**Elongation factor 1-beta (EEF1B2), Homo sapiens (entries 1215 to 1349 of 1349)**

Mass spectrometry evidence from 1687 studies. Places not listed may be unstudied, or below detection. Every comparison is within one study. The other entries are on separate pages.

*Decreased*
- human iPSC-derived NGN2-induced glial-free excitatory neurons (igNeurons) differentiated from iPSCs; 9 days of differentiation vs undifferentiated iPSCs: 1.7-fold (n=3)
- human iPSC-derived NGN2-induced glial-free excitatory neurons (igNeurons) differentiated from iPSCs; day 40 neurons vs undifferentiated iPSCs: 1.7-fold (n=3)
- human iPSC-derived cells carrying doxycycline-inducible NGN2, cultured feeder-free; day 7 of neuronal induction vs undifferentiated iPSCs: 1.8-fold (n=3)
- human iPSC-derived cells carrying doxycycline-inducible NGN2, cultured feeder-free; day 14 of neuronal induction vs undifferentiated iPSCs: 1.9-fold (n=3)
- human induced pluripotent stem cells differentiated into keratinocytes in culture; day 17 of differentiation vs day 0: 2.2-fold (n=5)
- human KOLF2.1J iPSCs differentiated into neurons in culture; day 3 of neuronal differentiation vs undifferentiated iPSCs: 1.7-fold (n=5)
- human KOLF2.1J iPSCs differentiated into neurons in culture; day 7 of neuronal differentiation vs undifferentiated iPSCs: 3-fold (n=5)
- human KOLF2.1J iPSCs differentiated into neurons in culture; day 10 of neuronal differentiation vs undifferentiated iPSCs: 2.4-fold (n=5)
- human KOLF2.1J iPSCs differentiated into neurons in culture; day 14 of neuronal differentiation vs undifferentiated iPSCs: 2-fold (n=5); this study has 2 more such comparisons
- human NGN3-inducible iPSC-derived neurons (NGN3m line) differentiated in culture; day 5 vs day 0 of doxycycline-induced NGN3 differentiation: 2.4-fold (n=3)
- human NGN3-inducible iPSC-derived neurons (NGN3m line) differentiated in culture; day 5 vs day 3 of doxycycline-induced NGN3 differentiation: 1.7-fold (n=3)
- human Ff-I01 iPSCs differentiated into hepatocyte-like cells in 2D culture; day 4 of differentiation vs day 0 iPSCs: 1.4-fold (n=2)
- human Ff-I01 iPSCs differentiated into hepatocyte-like cells in 2D culture; day 7 of differentiation vs day 0 iPSCs: 2-fold (n=3)
- human Ff-I01 iPSCs differentiated into hepatocyte-like cells in 2D culture; day 9 of differentiation vs day 0 iPSCs: 1.5-fold (n=3)
- human Ff-I01 iPSCs differentiated into hepatocyte-like cells in 2D culture; day 11 of differentiation vs day 0 iPSCs: 1.4-fold (n=3)
- human Ff-I01 iPSCs differentiated into hepatocyte-like cells in 2D culture; day 13 of differentiation vs day 0 iPSCs: 1.4-fold (n=3)
- human K029A melanoma cells; chronic BRAF-inhibitor resistant vs parental, both DMSO-treated: 1.4-fold (n=3)
- human K562 cells with SNORD91A gene inactivated; PMA vs untreated, in SNORD91A-inactivated cells: 1.5-fold (n=4)
- human LM3 hepatocellular carcinoma cells; MALAT1 knockdown vs negative control: 2.1-fold (n=3)
- human LNCaP prostate cancer cells vs human RWPE-1 benign prostate epithelial cells; LNCaP prostate cancer cells vs benign RWPE-1 cells, both in MEM: 1.5-fold (n=3)
- human LUHMES cells differentiated towards neurons in culture; day 15 of differentiation vs day 0, wild type: 2-fold (n=3)
- human MCF7 breast cancer cells; long-term estrogen-deprived (LTED) vs parental, both serum-starved and unstimulated: 1.5-fold (n=3)
- human MCF7 breast cancer cells; long-term estrogen-deprived (LTED) cells in their own estrogen-free medium vs parental cells in normal medium: 1.7-fold (n=3)
- WHO grade I meningioma tumour tissue from patients; formalin-fixed paraffin-embedded vs fresh frozen preservation: 1.9-fold (n=8)
- human MOLM-14 acute myeloid leukemia cells; 100 nM crenolanib vs DMSO control: 1.3-fold (n=3)
- iPSC-derived neural stem cells from human donors; 3D neurosphere culture vs 2D monolayer culture: 1.4-fold (n=5)
- 3D neural stem cell spheroids derived from human SBAD2 iPSCs by neural induction vs human SBAD2 induced pluripotent stem cells; day 21 neural stem cells vs day 0 iPSCs: 1.9-fold (n=5)
- formalin-fixed paraffin-embedded pancreas tissue from people; acinar cell carcinoma vs normal: 1.8-fold (n=9)
- formalin-fixed paraffin-embedded pancreas tissue from people; pancreatoblastoma vs normal: 2.9-fold (n=9)
- formalin-fixed paraffin-embedded pancreas tissue from people; pancreatic ductal adenocarcinoma vs normal: 2.6-fold (n=9)
- human PC3 prostate cancer cells vs human RWPE-1 benign prostate epithelial cells; PC3 prostate cancer cells vs benign RWPE-1 cells, both in MEM: 1.6-fold (n=3)
- human ReNcell neural stem cells differentiated into neurons; day 8 vs day 0 of neuronal induction, 2D culture: 1.6-fold (n=2)
- human ReNcell neural stem cells differentiated into neurons; day 18 vs day 0 of neuronal induction, 2D culture: 1.8-fold (n=2)
- human ReNcell neural stem cells differentiated into neurons; day 3 vs day 0 of neuronal induction, 3D culture: 1.3-fold (n=2)
- human ReNcell neural stem cells differentiated into neurons; day 8 vs day 0 of neuronal induction, 3D culture: 1.7-fold (n=2)
- human ReNcell neural stem cells differentiated into neurons; day 18 vs day 0 of neuronal induction, 3D culture: 2.5-fold (n=2)
- human SH-SY5Y neuroblastoma cells; retinoic acid in 10% FBS for 6 days vs undifferentiated: 1.8-fold (n=3)
- human SH-SY5Y neuroblastoma cells; retinoic acid then retinoic acid plus TPA in 10% FBS for 6 days vs undifferentiated: 1.5-fold (n=3)
- full-thickness skin biopsies from leg wounds of healthy older adults; 2 days after wounding vs 1 day after wounding: 1.6-fold (n=14)
- patient-derived SU-DIPGXIII diffuse midline glioma cells; FB23-2 (8 µM, 24 h) vs DMSO: 1.6-fold (n=3)
- human naive pluripotent stem cells differentiated in 2D culture toward trophectoderm; 2% DMSO vs N2B27 medium without DMSO: 1.6-fold
- extracellular vesicles from human U266 multiple myeloma cells vs extracellular vesicles from human MM.1s multiple myeloma cells; U266 EVs vs MM.1s EVs: 1.9-fold (n=3)
- chromatin fraction of human U2OS cells; H2O2 (60 min) vs untreated: 1.5-fold (n=4)

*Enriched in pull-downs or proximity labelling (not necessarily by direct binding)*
- co-immunoprecipitates from transfected human cells; IL-23alpha co-IP vs empty vector, both UV-irradiated: 2.9-fold (n=3)
- biotinylated DNA pull-downs from nuclear extracts of human glioblastoma stem cells; IQGAP3 promoter region 2 DNA pull-down vs control pull-down: 5.5-fold (n=2)
- immunoprecipitates from DSP-crosslinked human HCT116 cells; anti-Protrudin immunoprecipitation vs no-antibody control: 5.6-fold (n=3)
- immunoprecipitates from parental human HCT116 cells; HUWE1 pull-down vs IgG control, parental cells: quantified only in Parental HUWE1 IP (n=3)
- streptavidin pull-downs from human HCT116 cells; ZC3H4-TurboID pull-down vs wild-type control pull-down: 2.4-fold (n=5)
- Strep-Tactin pull-downs from human HEK293 Flp-In T-REx cells stably expressing Strep-HA tagged bait proteins; PP1alpha pull-down vs GFP alone: 2.8-fold (n=3)
- streptavidin pull-downs of biotinylated proteins from human HEK293 Flp-In T-REx cells carrying BirA*-FLAG-HDLBP; BirA*-FLAG-HDLBP induced (doxycycline) vs uninduced, both with biotin: quantified only in HDLBP BioID (n=2)
- Strep-Tactin pull-downs of SH-tagged bait proteins from tetracycline-induced human T-REx HEK293 Flp-In cells; YAP1 pull-down vs GFP alone pull-down: quantified only in YAP1 untreated (n=3)
- streptavidin pull-downs of probe-labeled proteins from HEK293 cell lysate; 10 µM P4:30 probe vs DMSO without probe: 2.1-fold (n=4, technical repeats)
- streptavidin pull-downs of probe-labelled HEK293 cell lysate; alkyne probe ABP865 pull-down vs DMSO: 2.5-fold (n=3)
- streptavidin pull-downs of biotinylated proteins from lentivirally transduced human HEK293 cells; cytosolic IDE-TurboID vs MTS-Ova TurboID control, both with biotin: quantified only in Cyto-IDE biotin (n=4)
- anti-HA immunoprecipitates from human HEK293 Flp-In T-REx FAM136A knockout cells grown on glucose; HA-CCDC127 pull-down vs mock, both in FAM136A knockout cells: 2.2-fold (n=4)
- pull-downs from the cytoplasmic fraction of DSP-crosslinked human HEK293-F cells; anti-CCT3 IP vs mock IgG IP, cytoplasmic fraction: 2.5-fold (n=4)
- human 293T cells expressing APEX2 alone or APEX2-tagged ER exit site components; APEX2-SEC12 vs APEX2 alone, in parental cells: quantified only in PAR SEC12 (n=4)
- human 293T cells expressing APEX2 alone or APEX2-tagged ER exit site components; APEX2-SEC13 vs APEX2 alone, in parental cells: quantified only in PAR SEC13 (n=4)
- human 293T cells expressing APEX2 alone or APEX2-tagged ER exit site components; APEX2-SEC23B vs APEX2 alone, in parental cells: quantified only in PAR SEC23B (n=4)
- human 293T cells expressing APEX2 alone or APEX2-tagged ER exit site components; APEX2-SEC24A vs APEX2 alone, in parental cells: quantified only in PAR SEC24A (n=4)
- streptavidin pull-downs of biotinylated proteins from human HEK293T cells; APEX2-HspB2 with equimolar HspB3 vs APEX2-NLS control: 2.5-fold (n=2)
- anti-FLAG pull-downs from human HEK293T cells transfected with FLAG-tagged YARS1 vs anti-FLAG pull-downs from human HEK293T cells transfected with FLAG tag only; FLAG-YARS1 pull-down vs FLAG tag alone: 3.3-fold (n=3)
- anti-HA pull-downs from human HEK293T cells; HA-NS1 (F103/M106, G184) pull-down vs untransfected control: 9.3-fold (n=4)
- anti-HA pull-downs from human HEK293T AIFM1 knockout cells; AIFM1-HA pull-down vs mock: quantified only in AIFM1-HA (n=4)
- anti-FLAG pull-downs from human HEK293T cells co-expressing FICD and PLD3; FICD-FLAG pull-down vs untagged FICD control: 2.7-fold (n=3)
- streptavidin pull-downs of biotinylated proteins from human Jurkat T cells; Kv1.3-TurboID fusion pull-down vs non-TurboID control pull-down: quantified only in Kv1.3-TurboID (n=3)
- BAR pull-downs from human MCF7 cells; ERα BAR vs no-primary-antibody control: quantified only in ERα BAR (n=3)
- streptavidin pull-downs from human SH-SY5Y cells stably expressing myc-APEX2-CCNF; APEX2-CCNF biotinylation with biotin-phenol vs without biotin-phenol: 2.6-fold (n=3)
- nucleic acid affinity pull-downs from lysates of human THP-1 cells; poly(I:C) vs poly(C): 5.9-fold (n=4)

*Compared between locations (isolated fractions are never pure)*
- guanidine-HCl extracts of thoracic aortic aneurysm tissue from patients; anion exchange early peak vs protein extract: 7.2-fold higher (n=3)
- guanidine-HCl extracts of thoracic aortic aneurysm tissue from patients; anion exchange late peak vs early peak: 4.8-fold lower (n=3)
- guanidine-HCl extracts of thoracic aortic aneurysm tissue from patients; heparin cation exchange peak vs protein extract: quantified only in Protein extract (n=4)
- Homo sapiens CD4+ T cells; nucleus vs cytosol, resting cells: 3.6-fold lower (n=3)
- Homo sapiens CD4+ T cells; membrane/organelle fraction vs cytosol, resting cells: 2.3-fold lower (n=3)
- Homo sapiens cultured cells; nucleus vs cytoplasm in mock-infected cells: 3.5-fold lower (n=4)
- Homo sapiens; cultured fibroblasts vs cultured keratinocytes: 2.2-fold higher (n=5)
- laser-capture microdissected formalin-fixed lung tissue from humans; fibroblastic foci vs IPF alveoli: 1.8-fold higher (n=12)
- Homo sapiens foreskin fibroblasts; nuclear vs cytoplasmic fraction, mock-infected: 5.4-fold lower (n=3)
- Homo sapiens plasma membrane; HBMEC/ciB vs hCMEC/D3 plasma membrane: 2.1-fold higher (n=3)
- Homo sapiens HEK293F cells; nuclear fraction vs cytoplasmic fraction: 3.8-fold lower (n=4)
- Homo sapiens; HepG2 cells vs PH5CH hepatocytes: 1.6-fold lower (n=3)
- Homo sapiens; HT-29 cells vs iPSCs: 1.6-fold higher (n=3)
- Homo sapiens iPSC-derived cortical neurons; neurites vs somata, wild-type ZNF804A: 1.6-fold lower (n=5)
- Homo sapiens; KURAMOCHI vs NIHOVCAR3 cells: 1.7-fold lower (n=6)
- Homo sapiens; islets vs exocrine tissue, non-pregnant: 2-fold lower (n=6)
- Homo sapiens; RKO cells vs iPSCs: 1.5-fold higher (n=3)
- human SW480 colorectal cancer cells; small extracellular vesicles vs cell lysate: 4.9-fold lower (n=3)
- human SW480 colorectal cancer cells; large extracellular vesicles vs cell lysate: 2.9-fold lower (n=3)
- human SW480 colorectal cancer cells; small membrane-bound remnants vs cell lysate: 1.7-fold lower (n=3)
- human SW620 colorectal cancer cells; small extracellular vesicles vs cell lysate: 16-fold lower (n=3)
- human SW620 colorectal cancer cells; large extracellular vesicles vs cell lysate: 4-fold lower (n=3)
- Homo sapiens trophectoderm stem cells; extruded nanovesicles vs whole cell lysate: 5.6-fold lower (n=5)
- Homo sapiens trophectoderm stem cells; extracellular vesicles vs whole cell lysate: 2.4-fold lower (n=6)

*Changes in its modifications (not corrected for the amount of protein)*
- K60 acetylation (P24534): human HAP1 cells; HDAC3 knockout with catalytically inactive HDAC3 vs wild type: 1.6-fold lower (n=3)
- K66 acetylation (P24534): human HAP1 cells; HDAC3 knockout with catalytically inactive HDAC3 vs wild type: 1.4-fold lower (n=3)
- K73 acetylation (P24534): human HAP1 cells; HDAC3 knockout with catalytically inactive HDAC3 vs wild type: 1.7-fold lower (n=3)
- S106 phosphorylation (P24534): human 5637 bladder cancer cells; hypoxia and glucose deprivation vs normoxia and glucose-replete: 1.9-fold higher (n=3)
- S106 phosphorylation (P24534): human HMEC-1 microvascular endothelial cells; cardiac progenitor cell EVs (30 min) vs PBS: 1.8-fold lower (n=3)
- S106 phosphorylation (P24534): human MIA PaCa-2 pancreatic cancer cells; MRTX1257 (24 h) vs DMSO: 1.3-fold lower (n=4)
- S106 phosphorylation (P24534): human retinal pigment epithelial cells; okadaic acid vs untreated: 1.3-fold lower (n=3)
- S106 phosphorylation (P24534): human RPE1 epithelial cells; DYRK1B-SFB overexpression (doxycycline, 36 h) vs DYRK1B control line: 1.4-fold higher (n=2)
- S106 phosphorylation (P24534): differentiated human SGBS adipocytes at day 12; 2 µM rosiglitazone vs solvent control: 1.6-fold higher (n=4)
- S106 phosphorylation (P24534): differentiated human SGBS adipocytes at day 12 vs human SGBS preadipocytes; differentiated adipocytes (solvent) vs preadipocytes: 1.5-fold lower (n=4)
- S106 phosphorylation (P24534): human SW837 colorectal cancer cells; MRTX1257 (72 h) vs DMSO: 1.6-fold lower (n=4)
- S128 phosphorylation (P24534): human retinal pigment epithelial cells; USP7 inhibitor (2 h) vs untreated: 3.1-fold higher (n=3)
- S128 phosphorylation (P24534): human retinal pigment epithelial cells; USP7 inhibitor (4 h) vs untreated: 4.4-fold higher (n=2)
- S128 phosphorylation (P24534): human retinal pigment epithelial cells; okadaic acid vs untreated: 1.8-fold higher (n=3)
- S140 phosphorylation (P24534): human RPE-1 retinal pigment epithelial cells; kinase-dead DYRK1A(K188R)-SFB vs wild-type DYRK1A-SFB overexpression: 1.6-fold higher (n=4)
- S140 phosphorylation (P24534): differentiated human SGBS adipocytes at day 12; 2 µM rosiglitazone vs solvent control: 3.5-fold higher (n=4)
- S141 phosphorylation (P24534): human BL-2 Burkitt lymphoma cells; 30 min anti-IgM stimulation vs unstimulated, both with DMSO solvent: 2.4-fold higher (n=2)
- S141 phosphorylation (P24534): human cardiac myocytes (HCM) in culture; 10% serum (10 min) vs untreated: 110-fold higher (n=4)
- S174 phosphorylation (P24534): human BL-2 Burkitt lymphoma cells; 30 min anti-IgM stimulation vs unstimulated, both with DMSO solvent: 1.6-fold higher (n=2)
- S174 phosphorylation (P24534): human MIA PaCa-2 cells; 10% serum (10 min) vs untreated: 22-fold lower (n=4)
- S174 phosphorylation (P24534): human retinal pigment epithelial cells; okadaic acid vs untreated: 2.8-fold higher (n=3)
- S42 phosphorylation (P24534): differentiated human SGBS adipocytes at day 12; 2 µM rosiglitazone vs solvent control: 2.1-fold lower (n=4)
- S42 phosphorylation (P24534): differentiated human SGBS adipocytes at day 12 vs human SGBS preadipocytes; differentiated adipocytes (solvent) vs preadipocytes: 2.3-fold higher (n=4)
- S43 phosphorylation (P24534): human cardiac myocytes (HCM) in culture; 10% serum (10 min) vs untreated: 12-fold lower (n=4)
- S43 phosphorylation (P24534): human MIA PaCa-2 pancreatic cancer cells; MRTX1257 (24 h) vs DMSO: 1.3-fold higher (n=4)
- S43 phosphorylation (P24534): differentiated human SGBS adipocytes at day 12; 2 µM rosiglitazone vs solvent control: 2.8-fold lower (n=4)
- S43 phosphorylation (P24534): differentiated human SGBS adipocytes at day 12 vs human SGBS preadipocytes; differentiated adipocytes (solvent) vs preadipocytes: 1.6-fold higher (n=4)
- S68 phosphorylation (P24534): human BL-2 Burkitt lymphoma cells; 30 min anti-IgM stimulation vs unstimulated, both with DMSO solvent: 2.5-fold higher (n=2)
- S8 phosphorylation (P24534): human NCI-H358 lung cancer cells; MRTX1257 (72 h) vs DMSO: 1.9-fold lower (n=4)
- S8 phosphorylation (P24534): human OVCAR5 ovarian cancer cells; cisplatin for 24 h vs untreated, V5 control cells: 1.6-fold lower (n=4)
- S8 phosphorylation (P24534): human OVCAR5 ovarian cancer cells; cisplatin for 24 h vs untreated, V5-CT45 cells: 1.8-fold lower (n=4)
- S8 phosphorylation (P24534): human SW837 colorectal cancer cells; MRTX1257 (72 h) vs DMSO: 1.4-fold lower (n=4)
- S90 phosphorylation (P24534): differentiated human SGBS adipocytes at day 12; 2 µM rosiglitazone vs solvent control: 3.9-fold higher (n=4)
- S95 phosphorylation (P24534): human 59M ovarian cancer cells; CT45 siRNA vs control siRNA, untreated: 1.5-fold lower (n=4)
- S95 phosphorylation (P24534): human HaCaT cells; 10% serum (10 min) vs untreated: 5-fold higher (n=4)
- S95 phosphorylation (P24534): differentiated human SGBS adipocytes at day 12; 2 µM rosiglitazone vs solvent control: 4-fold higher (n=4)
- T87 phosphorylation (P24534): differentiated human SGBS adipocytes at day 12; 2 µM rosiglitazone vs solvent control: 4.2-fold higher (n=4)
- T87 phosphorylation (P24534): differentiated human SGBS adipocytes at day 12 vs human SGBS preadipocytes; differentiated adipocytes (solvent) vs preadipocytes: 2.4-fold lower (n=4)
- T93 phosphorylation (P24534): human OVCAR5 ovarian cancer cells; cisplatin for 24 h vs untreated, V5-CT45 cells: quantified only in CT45 cisplatin 24h (n=4)
- T93 phosphorylation (P24534): differentiated human SGBS adipocytes at day 12; 2 µM rosiglitazone vs solvent control: 3.9-fold higher (n=4)
- Y126 phosphorylation (P24534): human BL-2 Burkitt lymphoma cells; 30 min anti-IgM stimulation vs unstimulated, both with DMSO solvent: 10-fold higher (n=2)
- Y182 phosphotyrosine (P24534): human TMD8 lymphoma cells expressing BTK; pirtobrutinib vs DMSO in BTK L528W cells: 1.4-fold higher (n=3)